# Myosin light chain 3, skeletal muscle isoform (P02605) in Gallus gallus

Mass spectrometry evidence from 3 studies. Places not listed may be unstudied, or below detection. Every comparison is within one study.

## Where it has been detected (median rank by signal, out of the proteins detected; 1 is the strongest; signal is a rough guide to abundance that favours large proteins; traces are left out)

breast muscle	#140 of 840 (2 studies, 53 to 230)
DF-1 cells (Gallus gallus with Infectious bursal disease virus)	#1300 of 2900 (1 study)
DF-1 cells	#1400 of 2800 (1 study)